Somatostatin (SST) in Sus scrofa

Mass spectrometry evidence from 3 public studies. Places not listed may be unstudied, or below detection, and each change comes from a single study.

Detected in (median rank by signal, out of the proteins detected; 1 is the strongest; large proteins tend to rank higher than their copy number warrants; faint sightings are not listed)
* cerebrospinal fluid — #280 of 740 (1 study)
* pancreas — #1500 of 6500 (2 studies, 240 to 2700)
* cerebral cortex — #2800 of 4600 (1 study)